# Gng10 Guanine nucleotide-binding protein subunit gamma, Rattus norvegicus [Q3KRE3]

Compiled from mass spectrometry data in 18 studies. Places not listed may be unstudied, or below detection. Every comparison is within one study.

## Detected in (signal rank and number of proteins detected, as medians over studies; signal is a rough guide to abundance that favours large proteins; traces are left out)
* neocortex — no. 890 of 3300 (1 study)
* cerebral cortex — no. 1200 of 3900 (1 study)
* astrocytes — no. 1500 of 3700 (1 study)
* hippocampus — no. 1800 of 4600 (8 studies, middle half 950 to 2900)
* thymus — no. 1900 of 3800 (1 study)
* brain — no. 2300 of 5700 (2 studies, 1100 to 3500)
* INS-1 cells — no. 2500 of 4600 (1 study)
* medial prefrontal cortex — no. 2900 of 4500 (1 study)
* nucleus accumbens — no. 2900 of 4600 (1 study)
* cerebellum molecular layer — no. 3500 of 5100 (1 study)
* right ventricle — no. 3600 of 5300 (1 study)
* left atrium — no. 3700 of 5600 (1 study)
* right atrium — no. 3700 of 5700 (1 study)
* left ventricle — no. 3700 of 5400 (1 study)

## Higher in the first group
* Tbx18 transduction vs GFP transduction — neonatal rat ventricular myocytes in culture — 1.5× (n=5)

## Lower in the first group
* 7-day myotubes vs undifferentiated myoblasts — membrane-enriched fraction of rat L6 myoblast cell line differentiated into myotubes — 1.3× (n=3)